TFG (Macaca fascicularis brain cDNA clone: QorA-12220, similar to human TRK-fused gene (TFG), mRNA, RefSeq: NM_006070.3) in Macaca fascicularis

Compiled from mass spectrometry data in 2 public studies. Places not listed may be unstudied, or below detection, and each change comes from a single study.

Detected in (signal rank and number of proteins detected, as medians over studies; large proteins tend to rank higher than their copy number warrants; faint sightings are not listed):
  cerebral cortex; #1300 of 5300 (1 study)
  spinal cord; #1900 of 5200 (1 study)

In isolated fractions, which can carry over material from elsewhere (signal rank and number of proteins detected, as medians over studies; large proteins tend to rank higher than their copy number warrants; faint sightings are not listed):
  cerebral cortex, synaptosomes; #910 of 7900 (1 study)